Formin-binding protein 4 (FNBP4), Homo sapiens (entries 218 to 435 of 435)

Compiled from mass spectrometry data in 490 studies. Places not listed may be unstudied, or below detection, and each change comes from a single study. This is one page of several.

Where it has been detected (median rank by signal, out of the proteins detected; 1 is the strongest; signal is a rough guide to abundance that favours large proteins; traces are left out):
• mesenchymal stem cells — rank 3900 of 6900 (2 studies, 3600 to 4200)
• left atrium — rank 3400 of 5300 (1 study)
• NCI-H660 cells — rank 4600 of 9500 (1 study)
• JeKo-1 cells — rank 3500 of 5500 (1 study)
• BE(2)-C cells — rank 4100 of 7400 (1 study)
• SW1463 cells — rank 4400 of 8600 (1 study)
• Ewing sarcoma xenograft tumors (Homo sapiens with Mus musculus) — rank 3600 of 5600 (1 study)
• NIH:OVCAR-3 cells — rank 3400 of 4900 (1 study)
• osteoblasts — rank 4000 of 7100 (1 study)
• SNU-C5 cells — rank 4300 of 8000 (1 study)
• QBI-293 cells — rank 4000 of 7000 (1 study)
• pleura — rank 3600 of 5500 (1 study)
• GAMG cells — rank 4000 of 7000 (2 studies, 3600 to 4500)
• HT-29 cells — rank 4600 of 9100 (3 studies, 2000 to 4700)
• glioma stem cells — rank 4500 of 8500 (2 studies, 4400 to 4500)
• keratinocytes — rank 3400 of 4900 (1 study)
• Flp-In 293 cells — rank 4300 of 7700 (1 study)
• CD4+CCR6+ T cells — rank 3500 of 5000 (1 study)
• pluripotent stem cells — rank 3700 of 5600 (1 study)
• gastric cancer cell lines — rank 4300 of 7500 (1 study)
• ovarian tumor — rank 4400 of 8100 (2 studies, 4200 to 4600)
• AsPC-1 cells — rank 4000 of 6700 (1 study)
• PANC-1 cells — rank 4200 of 7200 (4 studies, 3300 to 4400)
• OCI-AML5 cells — rank 3800 of 5900 (1 study)
• HEK293 Flp-In cells — rank 4500 of 8400 (1 study)
• choroid plexus organoids — rank 3900 of 6300 (1 study)
• PC-3 cells — rank 4300 of 7500 (4 studies, 3300 to 4700)
• melanoma — rank 4300 of 7400 (2 studies, 3500 to 5000)
• RCC4 cells — rank 4000 of 6300 (1 study)
• BJ-5ta cells — rank 4000 of 6400 (1 study)
• endothelial colony forming cells — rank 4500 of 8300 (1 study)
• SIG-M5 cells — rank 3800 of 5800 (1 study)
• luminal progenitor cells — rank 3800 of 5800 (1 study)
• lentoid bodies — rank 4700 of 8700 (1 study)
• DU145 cells — rank 4000 of 6200 (2 studies, 3600 to 4300)
• pelvis bone marrow — rank 3700 of 5500 (1 study)
• Ishikawa cells — rank 4100 of 6800 (1 study)
• medulloblastoma tumor — rank 4600 of 8300 (1 study)
• SET-2 cells — rank 3900 of 5900 (1 study)
• A549 cells (Homo sapiens with Influenza B virus) — rank 3700 of 5300 (1 study)
• cultured cancer cells — rank 4600 of 8300 (1 study)
• medulloblastoma — rank 4500 of 7700 (2 studies, 4400 to 4500)
• HEL92.1.7 cells — rank 3900 of 5800 (1 study)
• MV4-11 cells — rank 4200 of 6700 (4 studies, 1700 to 4400)
• A673 cells — rank 4100 of 6300 (1 study)
• HEL cells — rank 3800 of 5500 (1 study)
• induced neurons — rank 4500 of 7800 (2 studies, 3300 to 5800)
• KM12C cells — rank 4200 of 6800 (1 study)
• induced hepatocytes — rank 3900 of 5900 (1 study)
• iPSC-derived microglia — rank 4100 of 6500 (1 study)
• UT-7 cells — rank 4000 of 5900 (1 study)
• KM12SM cells — rank 4200 of 6700 (1 study)
• brain endothelial cells — rank 4800 of 8500 (1 study)
• ME-1 cells — rank 3900 of 5800 (1 study)
• PLB-985 cells — rank 4000 of 5900 (1 study)
• breast — rank 4000 of 5900 (1 study)
• cholangiocytes — rank 4500 of 7500 (1 study)
• SKM-1 cells — rank 4100 of 6000 (1 study)
• aortic endothelial cells — rank 4900 of 8600 (1 study)
• T-REx-293 cells — rank 5000 of 8900 (1 study)
• kidney endothelial cells — rank 4900 of 8500 (1 study)
• retinal pigment epithelium — rank 4500 of 7100 (1 study)
• transplanted colon organoids — rank 4400 of 6700 (1 study)
• A-498 cells — rank 4600 of 7400 (1 study)
• GP2d cells — rank 4200 of 6200 (1 study)
• OCI-AML2 cells — rank 4200 of 6100 (1 study)
• HPAC cells — rank 4200 of 6100 (1 study)
• LPS141 cells — rank 4900 of 8200 (1 study)
• MM6 cells — rank 4100 of 5900 (1 study)
• lung endothelial cells — rank 5000 of 8500 (1 study)
• WM239A cells — rank 4600 of 7200 (1 study)
• colon organoids — rank 4700 of 7500 (1 study)
• hTERT RPE-1 cells — rank 4800 of 7800 (2 studies, 4400 to 5200)
• metastatic pancreatic ductal adenocarcinoma tumor — rank 4500 of 7000 (1 study)
• NCI-H2030 cells — rank 4300 of 6200 (1 study)
• kidney tubular epithelial cells — rank 5200 of 9200 (1 study)
• iPSC-derived neurons — rank 4900 of 8100 (3 studies, 4400 to 5500)
• SK-MEL-2 cells — rank 4400 of 6600 (1 study)
• cardiac endothelial cells — rank 5200 of 8400 (1 study)
• placenta barrier model — rank 4700 of 7000 (1 study)
• liver endothelial cells — rank 5200 of 8400 (1 study)
• LX-2 cells — rank 5000 of 7300 (2 studies)
• lung — rank 5800 of 9800 (2 studies, 5000 to 6500)
• blood outgrowth endothelial cells — rank 5400 of 8300 (1 study)
• colorectal tumor — rank 6100 of 10000 (1 study)

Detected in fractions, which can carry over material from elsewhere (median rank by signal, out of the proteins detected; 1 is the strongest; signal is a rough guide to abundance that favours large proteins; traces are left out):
• Huh7 cells, nucleus — rank 690 of 4200 (1 study)
• HAP1 cells, nucleus — rank 710 of 2400 (1 study)
• HEK293 cells, chromatin — rank 1000 of 4500 (1 study)

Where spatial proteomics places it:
• nucleus — U2OS cells, NCI-H1568 cells, NCI-H1975 cells, NCI-H2009 cells, NCI-H727 cells, liver, SGBS adipocytes, SGBS preadipocytes, iNeurons, CFBE41o- cells
• nucleosol — HCC827 cells, MCF7 cells, NCI-H322 cells

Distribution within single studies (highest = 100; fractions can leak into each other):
• bone cancer cell lines 100, haematopoietic and lymphoid cancer cell lines 76, endometrium cancer cell lines 75, prostate cancer cell lines 68, down to thyroid cancer cells 32
• SUM149PT cells 100, MCF7 cells 91, CAL-51 cells 83, T47D cells 78, down to MDA-MB-157 cells 49
• RS4;11 cells 100, OCI-AML3 cells 69, KG-1a cells 65, EOL-1 cells 64, down to HL-60 cells 19
• RPMI-7951 cells 100, A375 cells 88, G-361 cells 88, SK-MEL-3 cells 69, down to SK-MEL-1 cells 45
• Huh7 cells 100, HLE cells 82, HepG2 cells 81, PH5CH hepatocytes 81, down to SNU-182 cells 37
• BLM cells 100, Jurkat cells 89, NCI-H1975 cells 70, K562 cells 68, down to SK-MEL-2 cells 41
• MIA PaCa-2 cells 100, SW1990 cells 87, PANC-1 cells 81, AsPC-1 cells 55, down to Panc 10.05 cells 36
• PH5CH-LTm cells 100, Huh7 cells 98, PH5CM-LTb1 cells 95, HLE cells 80, down to SNU-182 cells 36
• fractions of neural stem cells: nucleus 100, whole 46, cytosol 44
• fractions of HEK293T cells: whole 100, microsomes 52, REEP5-positive ER membrane vesicles 47

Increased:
• 24 h after induction vs uninduced, both DMSO vehicle, in chromatin fraction of human BLaER1 cells: 1.7× (n=3)
• invasive carcinoma vs FOXJ1-negative epithelium, in laser-microdissected epithelial cells from human fallopian tube lesions and high-grade serous carcinoma: 1.7× (n=6)
• auxin-induced UPF1 depletion (12 h) vs DMSO, in human HCT116 cells with auxin-inducible degron-tagged UPF1: 2× (n=3)
• auxin-induced UPF1 depletion (15 h) vs DMSO, in human HCT116 cells with auxin-inducible degron-tagged UPF1: 2× (n=5)
• auxin-induced UPF1 depletion (18 h) vs DMSO, in human HCT116 cells with auxin-inducible degron-tagged UPF1: 2.2× (n=5)
• auxin-induced UPF1 depletion (24 h) vs DMSO, in human HCT116 cells with auxin-inducible degron-tagged UPF1: 2.3× (n=4)
• hypoxia (1% O2, 1 week) vs normoxia (21% O2), in human HEK293 wild-type cells: 1.5× (n=3)
• iPSC 201B7 vs parental dermal fibroblasts, in human induced pluripotent stem cells 201B7 vs human dermal fibroblasts HDF1388 in culture: 2.8× (n=3)
• differentiation day 1 (24 h) vs proliferating myoblasts (day -1), in immortalized human KM155C25 skeletal muscle satellite cells: 1.3× (n=3)

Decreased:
• osteogenic induction for 14 days vs growth medium (day 0), mock control cells, in human ASC/TERT1 adipose-derived mesenchymal stem cells carrying an empty vector: 2.1× (n=3)
• EBV infection (4 days) vs uninfected, in primary B cells isolated from human peripheral blood and cultured: 1.3× (n=3)
• EBV infection (7 days) vs uninfected, in primary B cells isolated from human peripheral blood and cultured: 1.3× (n=3)
• EBV infection (14 days) vs uninfected, in primary B cells isolated from human peripheral blood and cultured: 1.3× (n=3)
• EBV infection (28 days) vs uninfected, in primary B cells isolated from human peripheral blood and cultured: 1.4× (n=3)
• cortical organoids (IDMA medium) vs undifferentiated iPSCs, in 10-week cortical organoids differentiated from human induced pluripotent stem cells vs human induced pluripotent stem cells (UCLiOO017-A-1 line): 15× (n=3)
• YRDC knockdown vs control knockdown, both in high threonine medium, in human GSC456 glioblastoma stem cells: 1.3× (n=4)
• CSC-enriched spheroids in serum-free 3D culture vs adherent parental cells in serum-containing medium, in human HCT116 colorectal cancer cells: 4.2× (n=3)
• MG132 vs DMSO in complete medium, in human HEK293T cells: 1.5× (n=4)
• MG132 vs DMSO in cysteine-free medium, in human HEK293T cells: 1.7× (n=4)
• day 7 vs day 0 of differentiation, in human imBMEP-A immortalized bone marrow erythroid progenitor cells: 1.6× (n=8)
• day 7 of neuronal induction vs undifferentiated iPSCs, in human iPSC-derived cells carrying doxycycline-inducible NGN2, cultured feeder-free: 3.1× (n=3)
• day 14 of neuronal induction vs undifferentiated iPSCs, in human iPSC-derived cells carrying doxycycline-inducible NGN2, cultured feeder-free: 2.8× (n=3)
• day 10 of neuronal differentiation vs undifferentiated iPSCs, in human KOLF2.1J iPSCs differentiated into neurons in culture: 1.5× (n=5)
• day 14 of neuronal differentiation vs undifferentiated iPSCs, in human KOLF2.1J iPSCs differentiated into neurons in culture: 2× (n=5)
• day 21 of neuronal differentiation vs undifferentiated iPSCs, in human KOLF2.1J iPSCs differentiated into neurons in culture: 2.3× (n=5)
• day 28 of neuronal differentiation vs undifferentiated iPSCs, in human KOLF2.1J iPSCs differentiated into neurons in culture: 4.1× (n=5)
• day 5 vs day 3 of doxycycline-induced NGN3 differentiation, in human NGN3-inducible iPSC-derived neurons (NGN3m line) differentiated in culture: quantified only in Day 3 (n=3)
• day 21 of differentiation vs day 0 iPSCs, in human Ff-I01 iPSCs differentiated into hepatocyte-like cells in 2D culture: 1.5× (n=3)
• day 15 of differentiation vs day 0, wild type, in human LUHMES cells differentiated towards neurons in culture: 1.9× (n=3)
• palbociclib (7 days) vs DMSO, in serum-containing medium, in human MDA-MB-231 breast cancer cells: 1.4× (n=2)
• palbociclib (7 days) vs DMSO, serum-free medium for the last 24 h, in human MDA-MB-231 breast cancer cells: 1.3× (n=3)
• 5 uM brequinar (24 h) vs DMSO, in human PaTu-8902 pancreatic cancer cells: 1.3× (n=3)
• 5 uM brequinar (7 days) vs DMSO, in human PaTu-8902 pancreatic cancer cells: 1.4× (n=3)
• PC3 prostate cancer cells vs benign RWPE-1 cells, both in MEM, in human PC3 prostate cancer cells vs human RWPE-1 benign prostate epithelial cells: 1.7× (n=3)
• day 8 vs day 0 of neuronal induction, 2D culture, in human ReNcell neural stem cells differentiated into neurons: 1.9× (n=2)
• day 18 vs day 0 of neuronal induction, 2D culture, in human ReNcell neural stem cells differentiated into neurons: 1.8× (n=2)
• day 18 vs day 0 of neuronal induction, 3D culture, in human ReNcell neural stem cells differentiated into neurons: 3× (n=2)
• palbociclib 6 days vs 2 days, in human RPE1 cells arrested in G1 with palbociclib: 1.4× (n=3)
• palbociclib alone (enlarged) vs palbociclib plus Torin1 for 6 days, in human RPE1 cells arrested in G1 with palbociclib: 1.3× (n=3)
• retinoic acid in 10% FBS for 6 days vs undifferentiated, in human SH-SY5Y neuroblastoma cells: 1.7× (n=3)
• retinoic acid in 3% FBS for 6 days vs undifferentiated, in human SH-SY5Y neuroblastoma cells: 1.5× (n=3)
• retinoic acid then retinoic acid plus TPA in 3% FBS for 6 days vs undifferentiated, in human SH-SY5Y neuroblastoma cells: 1.7× (n=3)
• Semliki Forest virus infection vs mock, in human THP-1 cells: 2.9× (n=4)
• aging vs control, in human WI-38 fibroblast cells: 1.9×

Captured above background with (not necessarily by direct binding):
• BirA*-TLK2 pull-down vs BirA* alone, in streptavidin pull-downs of biotinylated proteins from human AD-293 cells transiently expressing BirA* fusions, grown with biotin: 2.6× (n=9)
• DHX15 pull-down vs control IgG, in immunoprecipitates from cultured human cells carrying a control Renilla sgRNA: 2.5× (n=3)
• XIST RNA FISH+ labeling vs control, in streptavidin pull-downs of biotinylated proteins from fixed human cultured cells: 2.4× (n=3)
• DDX5 IP vs IgG IP, mock-infected, in anti-DDX5 immunoprecipitates from human HCT116 cells: quantified only in Mock DDX5 (n=2)
• DDX5 IP vs IgG IP, SINV-infected, in anti-DDX5 immunoprecipitates from human HCT116 cells: quantified only in SINV DDX5 (n=3)
• anti-IGF2BP3 pull-down vs control IgG, DMSO vehicle, in anti-IGF2BP3 or control IgG immunoprecipitates from human HCT116 cells: 150× (n=3)
• anti-IGF2BP3 pull-down vs control IgG, tunicamycin, in anti-IGF2BP3 or control IgG immunoprecipitates from human HCT116 cells: 130× (n=3)
• anti-IGF2BP3 pull-down with RNase wash vs control IgG, DMSO vehicle, in anti-IGF2BP3 or control IgG immunoprecipitates from human HCT116 cells: 130× (n=3)
• full-length RNPS1-TurboID vs NLS-TurboID control, in streptavidin pull-downs of biotinylated proteins from human HEK293 Flp-In T-REx cells expressing FLAG-TurboID constructs: quantified only in RNPS1 full-length (n=4)
• BirA*Flag-tLT330 pull-down vs BirA*Flag alone, in streptavidin pull-downs from human HEK293 cells: 2.6× (n=3)
• TurboID-FOXI1 pull-down vs TurboID alone, in streptavidin pull-downs from human 293T cells expressing TurboID: quantified only in FOXI1 bait (n=3)
• TRMT112-BirA* pull-down vs eGFP-BirA*, in BioID streptavidin pull-downs from human HEK293T cells: 3× (n=5)
• probe BG135 pull-down vs control beads, in streptavidin bead pull-downs from lysate of human INA-6 myeloma cells: quantified only in probe BG135 (n=3)
• IRF9-TurboID vs TurboID-GFP, both with IFN-α2 for 20 min, in streptavidin pull-downs of biotinylated proteins from human MRC-5/hTERT lung fibroblasts expressing TurboID fusions: quantified only in IRF9 20 min (n=3)
• IRF9-TurboID vs TurboID-GFP, both with IFN-α2 for 120 min, in streptavidin pull-downs of biotinylated proteins from human MRC-5/hTERT lung fibroblasts expressing TurboID fusions: quantified only in IRF9 120 min (n=3)
• TYK2-TurboID vs TurboID-GFP-NES, both with IFN-α2 for 20 min, in streptavidin pull-downs of biotinylated proteins from human MRC-5/hTERT lung fibroblasts expressing TurboID fusions: quantified only in TYK2 20 min (n=3)
• TYK2-TurboID vs TurboID-GFP-NES, both with IFN-α2 for 120 min, in streptavidin pull-downs of biotinylated proteins from human MRC-5/hTERT lung fibroblasts expressing TurboID fusions: quantified only in TYK2 120 min (n=3)
• TurboID-TAp53β pull-down vs TurboID alone, in streptavidin pull-downs from human U2OS Flp-In T-REx cells expressing TurboID fusions, induced with tetracycline for 24 h: 2.8× (n=3)
• TurboID-Δ133p53α pull-down vs TurboID alone, in streptavidin pull-downs from human U2OS Flp-In T-REx cells expressing TurboID fusions, induced with tetracycline for 24 h: 2.8× (n=3)
• TurboID-Δ133p53β pull-down vs TurboID alone, in streptavidin pull-downs from human U2OS Flp-In T-REx cells expressing TurboID fusions, induced with tetracycline for 24 h: 2.6× (n=3)
• TurboID-Δ40p53α pull-down vs TurboID alone, in streptavidin pull-downs from human U2OS Flp-In T-REx cells expressing TurboID fusions, induced with tetracycline for 24 h: 4× (n=3)

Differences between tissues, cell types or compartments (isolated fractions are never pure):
• nucleus vs cytosol, resting cells, in Homo sapiens CD4+ T cells: 3.1× higher (n=3)
• cultured fibroblasts vs cultured keratinocytes, in Homo sapiens: 7.5× higher (n=5)
• foreskin fibroblasts vs HS980 embryonic stem cells, in Homo sapiens: 1.4× lower (n=3)
• nuclear fraction vs cytoplasmic fraction, in Homo sapiens HEK293F cells: 5.8× higher (n=4)
• microsomes vs cell lysate, in human HEK293T cells expressing cleavable epitope-tagged REEP5: 1.9× lower (n=3)
• CD44-negative GLAST-negative oligodendrocyte-like cells vs CD44-positive GLAST-positive astrocyte-like cells, in sorted cells of the IDH1-mutant astrocytoma-derived line LGG275 after growth factor withdrawal: 2.2× higher (n=3)
• nucleus vs whole cell input, in human neural stem cells: 2.1× higher (n=4)
• nucleus vs cytosol, in human neural stem cells: 2.2× higher (n=4)
• RKO cells vs iPSCs, in Homo sapiens: 1.4× higher (n=3)

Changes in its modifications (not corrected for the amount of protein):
• K282 acetylation (Q8N3X1): MS-275 (3 µM, 24 h) vs untreated, in human HAP1 cells: 1.5× lower (n=3)
• K648 acetylation (Q8N3X1): KANSL2 knockout vs wild type, in human JJN3 multiple myeloma cells: 1.9× lower (n=4)
• K654 acetylation (Q8N3X1): MS-275 (3 µM, 24 h) vs untreated, in human HAP1 cells: 1.5× lower (n=3)
• K654 acetylation (Q8N3X1): HDAC3 knockout with catalytically inactive HDAC3 vs wild type, in human HAP1 cells: 1.5× higher (n=3)
• S116 phosphorylation (Q8N3X1): Salmonella infection (2 h) vs uninfected, in human HCT116 cells: 1.9× higher (n=3)
• S116 phosphorylation (Q8N3X1): USP7 inhibitor (2 h) vs untreated, in human retinal pigment epithelial cells: 1.9× lower (n=3)
• S116 phosphorylation (Q8N3X1): USP7 inhibitor (4 h) vs untreated, in human retinal pigment epithelial cells: 2.2× lower (n=2)
• S116 phosphorylation (Q8N3X1): okadaic acid vs untreated, in human retinal pigment epithelial cells: 1.4× lower (n=3)
• S116 phosphorylation (Q8N3X1): 2 µM rosiglitazone vs solvent control, in differentiated human SGBS adipocytes at day 12: 1.6× higher (n=4)
• S116 phosphorylation (Q8N3X1): longdaysin (10 µM, 48 h) vs DMSO, in human U2OS cells: 1.4× lower (n=3)
• S18 phosphorylation (Q8N3X1): 10% serum (10 min) vs untreated, in human MIA PaCa-2 cells: 1.9× lower (n=4)
• S18 phosphorylation (Q8N3X1): USP7 inhibitor (4 h) vs untreated, in human retinal pigment epithelial cells: 1.3× lower (n=2)
• S427 phosphorylation (Q8N3X1): doxycycline-induced KRAS G12D vs vehicle, in human iPSC-derived alveolar epithelial type 2 cells carrying doxycycline-inducible KRAS G12D: 1.8× lower (n=4)
• S427 phosphorylation (Q8N3X1): cisplatin for 24 h vs untreated, V5 control cells, in human OVCAR5 ovarian cancer cells: 2.2× higher (n=4)
• S427 phosphorylation (Q8N3X1): cisplatin for 24 h vs untreated, V5-CT45 cells, in human OVCAR5 ovarian cancer cells: 4.1× higher (n=4)
• S427 phosphorylation (Q8N3X1): DYRK1A(WT)-SFB overexpression vs parental, in human RPE-1 retinal pigment epithelial cells: 2.2× lower (n=4)
• S432 phosphorylation (Q8N3X1): USP7 inhibitor (4 h) vs untreated, in human retinal pigment epithelial cells: 1.4× lower (n=2)
• S432 phosphorylation (Q8N3X1): DYRK1B-SFB overexpression (doxycycline, 36 h) vs DYRK1B control line, in human RPE1 epithelial cells: 2× lower (n=2)
• S432 phosphorylation (Q8N3X1): 8 days vs 0 min of differentiation, in human pluripotent stem cells differentiating into cerebral organoids: 1.3× higher (n=4)
• S435 phosphorylation (Q8N3X1): cisplatin for 24 h vs untreated, V5-CT45 cells, in human OVCAR5 ovarian cancer cells: 1.9× higher (n=4)
• S464 phosphorylation (Q8N3X1): 30 min anti-IgM stimulation vs unstimulated, both with DMSO solvent, in human BL-2 Burkitt lymphoma cells: 1.4× lower (n=2)
• S464 phosphorylation (Q8N3X1): cisplatin for 24 h vs untreated, V5-CT45 cells, in human OVCAR5 ovarian cancer cells: 2× lower (n=4)
• S464 phosphorylation (Q8N3X1): DYRK1A(WT)-SFB overexpression vs parental, in human RPE-1 retinal pigment epithelial cells: 1.5× higher (n=4)
• S464 phosphorylation (Q8N3X1): kinase-dead DYRK1A(K188R)-SFB vs wild-type DYRK1A-SFB overexpression, in human RPE-1 retinal pigment epithelial cells: 1.7× lower (n=4)
• S499 phosphorylation (Q8N3X1): SARS-CoV-2 infection (24 h) vs mock, in human A549-ACE2 cells: 2× higher (n=3)
• S499 phosphorylation (Q8N3X1): MRTX1257 (24 h) vs DMSO, in human NCI-H358 lung cancer cells: 1.6× higher (n=4)
• S499 phosphorylation (Q8N3X1): FGF4 (1 h) vs untreated, in human MCF-7 breast cancer cells: 2.8× lower (n=3)
• S499 phosphorylation (Q8N3X1): MRTX1257 (24 h) vs DMSO, in human MIA PaCa-2 pancreatic cancer cells: 1.7× higher (n=4)
• S499 phosphorylation (Q8N3X1): 2 µM rosiglitazone vs solvent control, in differentiated human SGBS adipocytes at day 12: quantified only in rosiglitazone (n=4)
• S499 phosphorylation (Q8N3X1): differentiated adipocytes (solvent) vs preadipocytes, in differentiated human SGBS adipocytes at day 12 vs human SGBS preadipocytes: quantified only in preadipocytes (n=4)
• S499 phosphorylation (Q8N3X1): 4 days vs 0 min of differentiation, in human pluripotent stem cells differentiating into cerebral organoids: 1.4× higher (n=4)
• S499 phosphorylation (Q8N3X1): 8 days vs 0 min of differentiation, in human pluripotent stem cells differentiating into cerebral organoids: 1.4× higher (n=4)
• S499 and/or S508 phosphorylation (Q8N3X1): activation for 15 min vs unstimulated, in human Jurkat T cells: 3.3× higher (n=3)
• S499 and/or S508 phosphorylation (Q8N3X1): activation for 6 h vs unstimulated, in human Jurkat T cells: 3.3× higher (n=3)
• S499 and/or S508 phosphorylation (Q8N3X1): activation for 18 h vs unstimulated, in human Jurkat T cells: 3× higher (n=3)
• S508 phosphorylation (Q8N3X1): 4 days vs 0 min of differentiation, in human pluripotent stem cells differentiating into cerebral organoids: 1.4× higher (n=4)
• S508 phosphorylation (Q8N3X1): LB-100 (4 µM, 12 h) vs untreated, in human SW-480 colorectal adenocarcinoma cells: 1.6× lower (n=4)
• T468 phosphorylation (Q8N3X1): 30 min anti-IgM stimulation vs unstimulated, both with DMSO solvent, in human BL-2 Burkitt lymphoma cells: 1.5× lower (n=2)
• T479 phosphorylation (Q8N3X1): DYRK1B-SFB overexpression (doxycycline, 36 h) vs DYRK1B control line, in human RPE1 epithelial cells: 1.3× lower (n=2)
• T517 phosphorylation (Q8N3X1): MRTX1257 (72 h) vs DMSO, in human NCI-H358 lung cancer cells: 1.4× lower (n=4)
• T517 phosphorylation (Q8N3X1): cisplatin for 24 h vs untreated, V5-CT45 cells, in human OVCAR5 ovarian cancer cells: 2.4× lower (n=4)
• T517 phosphorylation (Q8N3X1): USP7 inhibitor (2 h) vs untreated, in human retinal pigment epithelial cells: 2.2× higher (n=3)
• T517 phosphorylation (Q8N3X1): USP7 inhibitor (4 h) vs untreated, in human retinal pigment epithelial cells: 2.7× higher (n=2)
• T517 phosphorylation (Q8N3X1): okadaic acid vs untreated, in human retinal pigment epithelial cells: 1.4× higher (n=3)